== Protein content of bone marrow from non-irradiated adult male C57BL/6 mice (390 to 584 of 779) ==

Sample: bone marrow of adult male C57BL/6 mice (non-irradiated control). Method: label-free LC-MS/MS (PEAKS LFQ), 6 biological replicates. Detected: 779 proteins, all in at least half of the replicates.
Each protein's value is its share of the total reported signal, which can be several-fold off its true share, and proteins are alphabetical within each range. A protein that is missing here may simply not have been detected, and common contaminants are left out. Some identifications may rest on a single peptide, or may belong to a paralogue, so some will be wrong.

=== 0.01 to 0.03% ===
Symbol	Description
Acp1	Low molecular weight phosphotyrosine protein phosphatase
Ak2	Adenylate kinase 2, mitochondrial
Anp32e	Acidic leucine-rich nuclear phosphoprotein 32 family member E
Apeh	Acylamino-acid-releasing enzyme
Aqp1	Aquaporin-1
Atp5if1	ATPase inhibitor, mitochondrial
Atp5pb	ATP synthase peripheral stalk subunit b, mitochondrial
Atp6v0d1	V-type proton ATPase subunit d 1
B2m	Beta-2-microglobulin
Banf1	Barrier-to-autointegration factor
Bcat1	Branched-chain-amino-acid aminotransferase, cytosolic
Bsg	Basigin
Bzw1	eIF5-mimic protein 2
Capza1	F-actin-capping protein subunit alpha-1
Capza2	F-actin-capping protein subunit alpha-2
Cct6b	T-complex protein 1 subunit zeta-2
Cdc42	Cell division control protein 42 homolog
Cox4i1	Cytochrome c oxidase subunit 4 isoform 1, mitochondrial
Cox5a	Cytochrome c oxidase subunit 5A, mitochondrial
Cpne3	Copine-3
Cyc1	Cytochrome c1, heme protein, mitochondrial
Ddb1	DNA damage-binding protein 1
Ddost	Dolichyl-diphosphooligosaccharide--protein glycosyltransferase 48 kDa subunit
Des	Desmin
Dhx15	ATP-dependent RNA helicase DHX15
Dlst	Dihydrolipoyllysine-residue succinyltransferase component of 2-oxoglutarate dehydrogenase complex, mitochondrial
Dut	Deoxyuridine 5'-triphosphate nucleotidohydrolase
Eif3e	Eukaryotic translation initiation factor 3 subunit E
Esyt1	Extended synaptotagmin-1
F13a1	Coagulation factor XIII A chain
Gnal	Guanine nucleotide-binding protein G(olf) subunit alpha
Gstm3	Glutathione S-transferase Mu 3
H1-0	Histone H1.0
H1-3	Histone H1.3
H2-Q7	H-2 class I histocompatibility antigen, Q7 alpha chain
Hadhb	Trifunctional enzyme subunit beta, mitochondrial
Hars1	Histidine--tRNA ligase, cytoplasmic
Hexa	Beta-hexosaminidase subunit alpha
Hint1	Adenosine 5'-monophosphoramidase HINT1
Hnrnpl	Heterogeneous nuclear ribonucleoprotein L
Hspa9	Stress-70 protein, mitochondrial
Idh2	Isocitrate dehydrogenase [NADP], mitochondrial
Idh3a	Isocitrate dehydrogenase [NAD] subunit alpha, mitochondrial
Ipo5	Importin-5
Khsrp	Far upstream element-binding protein 2
Lamp1	Lysosome-associated membrane glycoprotein 1
Lasp1	LIM and SH3 domain protein 1
Lrrc59	Leucine-rich repeat-containing protein 59
Mapre1	Microtubule-associated protein RP/EB family member 1
Mocs3	Adenylyltransferase and sulfurtransferase MOCS3
Mpp1	55 kDa erythrocyte membrane protein
Mthfd1	C-1-tetrahydrofolate synthase, cytoplasmic
Myh3	Myosin-3
Ncf4	Neutrophil cytosol factor 4
Nme2	Nucleoside diphosphate kinase B
Ostf1	Osteoclast-stimulating factor 1
Pak2	Serine/threonine-protein kinase PAK 2
Pbxip1	Pre-B-cell leukemia transcription factor-interacting protein 1
Pdcd6ip	Programmed cell death 6-interacting protein
Pdhb	Pyruvate dehydrogenase E1 component subunit beta, mitochondrial
Phgdh	D-3-phosphoglycerate dehydrogenase
Pmm2	Phosphomannomutase 2
Ppme1	Protein phosphatase methylesterase 1
Ppp1ca	Serine/threonine-protein phosphatase PP1-alpha catalytic subunit
Prps1	Ribose-phosphate pyrophosphokinase 1
Psma2	Proteasome subunit alpha type-2
Psma3	Proteasome subunit alpha type-3
Psma8	Proteasome subunit alpha type-8
Psmb1	Proteasome subunit beta type-1
Psmb2	Proteasome subunit beta type-2
Psmb4	Proteasome subunit beta type-4
Psmb6	Proteasome subunit beta type-6
Psmd2	26S proteasome non-ATPase regulatory subunit 2
Psmd5	26S proteasome non-ATPase regulatory subunit 5
Rab27a	Ras-related protein Rab-27A
Rap2b	Ras-related protein Rap-2b
Rcc2	Protein RCC2
Rpl19	Large ribosomal subunit protein eL19
Rpl28	Large ribosomal subunit protein eL28
Rpl29	Large ribosomal subunit protein eL29
Rpl35a	Large ribosomal subunit protein eL33
Sf3b3	Splicing factor 3B subunit 3
Shmt2	Serine hydroxymethyltransferase, mitochondrial
Skp1	S-phase kinase-associated protein 1
Speg	Striated muscle-specific serine/threonine-protein kinase
Srrt	Serrate RNA effector molecule homolog
Srsf7	Serine/arginine-rich splicing factor 7
Ssr1	Translocon-associated protein subunit alpha
Ssrp1	FACT complex subunit SSRP1
Stk24	Serine/threonine-protein kinase 24
Stom	Stomatin
Stxbp2	Syntaxin-binding protein 2
Sub1	Activated RNA polymerase II transcriptional coactivator p15
Tf	Serotransferrin
Tpm2	Tropomyosin beta chain
Tsn	Translin
Twf2	Twinfilin-2
Txndc17	Thioredoxin domain-containing protein 17
Uchl5	Ubiquitin carboxyl-terminal hydrolase isozyme L5
Vat1	Synaptic vesicle membrane protein VAT-1 homolog
Ywhag	14-3-3 protein gamma

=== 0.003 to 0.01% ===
Gene	Protein
Acaa2	3-ketoacyl-CoA thiolase, mitochondrial
Acsl5	Long-chain-fatty-acid--CoA ligase 5
Aldh1a1	Aldehyde dehydrogenase 1A1
Ank1	Ankyrin-1
Anxa7	Annexin A7
Arhgap45	Rho GTPase-activating protein 45
Arsb	Arylsulfatase B
Atp5mf	ATP synthase F(0) complex subunit f, mitochondrial
Atp5pf	ATP synthase peripheral stalk subunit F6, mitochondrial
Bbx	HMG box transcription factor BBX
Bckdk	Branched-chain alpha-ketoacid dehydrogenase kinase
Bin2	Bridging integrator 2
Casp6	Caspase-6
Cd63	CD63 antigen
Cox7c	Cytochrome c oxidase subunit 7C, mitochondrial
Dbnl	Drebrin-like protein
Eif3c	Eukaryotic translation initiation factor 3 subunit C
Eif6	Eukaryotic translation initiation factor 6
Etfb	Electron transfer flavoprotein subunit beta
Ethe1	Persulfide dioxygenase ETHE1, mitochondrial
Fgg	Fibrinogen gamma chain
Gca	Grancalcin
Gclm	Glutamate--cysteine ligase regulatory subunit
Glud1	Glutamate dehydrogenase 1, mitochondrial
Gmfg	Glia maturation factor gamma
Gnai1	Guanine nucleotide-binding protein G(i) subunit alpha-1
Gpx4	Phospholipid hydroperoxide glutathione peroxidase GPX4
H2ac21	Histone H2A type 2-B
H2ax	Histone H2AX
Hadha	Trifunctional enzyme subunit alpha, mitochondrial
Hagh	Hydroxyacylglutathione hydrolase, mitochondrial
Hmgb3	High mobility group protein B3
Hprt1	Hypoxanthine-guanine phosphoribosyltransferase
Idh1	Isocitrate dehydrogenase [NADP] cytoplasmic
Itih2	Inter-alpha-trypsin inhibitor heavy chain H2
Kars1	Lysine--tRNA ligase
Man2b1	Lysosomal alpha-mannosidase
Mat2a	S-adenosylmethionine synthase isoform type-2
Mcm2	DNA replication licensing factor MCM2
Mcm5	DNA replication licensing factor MCM5
Mlec	Malectin
Mtatp8	ATP synthase F(0) complex subunit 8
Mug1	Murinoglobulin-1
Mylk4	Myosin light chain kinase family member 4
Myo5b	Unconventional myosin-Vb
Naca	Nascent polypeptide-associated complex subunit alpha, muscle-specific form
Nlrp9b	NACHT, LRR and PYD domains-containing protein 9B
Nup93	Nuclear pore complex protein Nup93
Nutf2	Nuclear transport factor 2
Pafah1b2	Platelet-activating factor acetylhydrolase IB subunit alpha2
Pdha1	Pyruvate dehydrogenase E1 component subunit alpha, somatic form, mitochondrial
Pdia4	Protein disulfide-isomerase A4
Plcg2	1-phosphatidylinositol 4,5-bisphosphate phosphodiesterase gamma-2
Pld4	5'-3' exonuclease PLD4
Ppp2ca	Serine/threonine-protein phosphatase 2A catalytic subunit alpha isoform
Prpf8	Pre-mRNA-processing-splicing factor 8
Psip1	PC4 and SFRS1-interacting protein
Psmb9	Proteasome subunit beta type-9
Psmc1	26S proteasome regulatory subunit 4
Psmc2	26S proteasome regulatory subunit 7
Psmc5	26S proteasome regulatory subunit 8
Psmd1	26S proteasome non-ATPase regulatory subunit 1
Psmd3	26S proteasome non-ATPase regulatory subunit 3
Ptprc	Receptor-type tyrosine-protein phosphatase C
Purb	Transcriptional regulator protein Pur-beta
Rab5c	Ras-related protein Rab-5C
Rac1	Ras-related C3 botulinum toxin substrate 1
Ralgapa2	Ral GTPase-activating protein subunit alpha-2
Raly	RNA-binding protein Raly
Rbm3	RNA-binding protein 3
Rp2	Protein XRP2
Rpia	Ribose-5-phosphate isomerase
Rpl17	Large ribosomal subunit protein uL22
Rpl32	Large ribosomal subunit protein eL32
Rpl36	Large ribosomal subunit protein eL36
Rps5	Small ribosomal subunit protein uS7
S100a4	Protein S100-A4
Samhd1	Deoxynucleoside triphosphate triphosphohydrolase SAMHD1
Serpinb1a	Leukocyte elastase inhibitor A
Sh3bgrl	Adapter Sh3bgrl
Snca	Alpha-synuclein
Sptan1	Spectrin alpha chain, non-erythrocytic 1
Sptbn1	Spectrin beta chain, non-erythrocytic 1
Srm	Spermidine synthase
Stk10	Serine/threonine-protein kinase 10
Stt3a	Dolichyl-diphosphooligosaccharide--protein glycosyltransferase subunit STT3A
Tmsb10	Thymosin beta-10
Top2a	DNA topoisomerase 2-alpha
U2af2	Splicing factor U2AF 65 kDa subunit
Ube2l3	Ubiquitin-conjugating enzyme E2 L3
Uqcrc1	Cytochrome b-c1 complex subunit 1, mitochondrial
Usp5	Ubiquitin carboxyl-terminal hydrolase 5
Vrk1	Serine/threonine-protein kinase VRK1
Ybx1	Y-box-binding protein 1